**Small ribosomal subunit biogenesis GTPase RsgA (rsgA) in Escherichia coli**

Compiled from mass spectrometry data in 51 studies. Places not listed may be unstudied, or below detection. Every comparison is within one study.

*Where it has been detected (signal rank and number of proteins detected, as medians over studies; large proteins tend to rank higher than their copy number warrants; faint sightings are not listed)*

- cultured cells (Escherichia coli with Escherichia virus T7) [no. 490 of 2700 (1 study)]
- biofilm [no. 860 of 2100 (2 studies, 810 to 910)]
- cultured cells [no. 880 of 1900 (46 studies, middle half 750 to 990)]
- cultured cells (Escherichia coli with Escherichia phage hildybeyeler) [no. 1200 of 2400 (1 study)]

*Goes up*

- 5x rnpA49 amplification vs rnpA49 parent, both at 30 C [Escherichia coli K-12 MG1655 cultures]: 1.4× (n=2)
- Resc4 expression vs natural metC expression [soluble fraction of E. coli delta metC cells grown in minimal medium to stationary phase]: 1.7× (n=3)

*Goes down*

- periplasmic hGH production (DsbA signal peptide) vs empty vector [Escherichia coli W3110 Δrha cells carrying a rhamnose-inducible expression vector, grown in LB]: 1.8× (n=3)
- periplasmic hGH production (OmpA signal peptide) vs empty vector [Escherichia coli W3110 Δrha cells carrying a rhamnose-inducible expression vector, grown in LB]: 1.6× (n=3)

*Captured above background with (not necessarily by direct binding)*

- Resc4 pull-down vs column without bait [soluble lysate of Escherichia coli on Ni-NTA columns]: quantified only in Resc4 bait (n=2)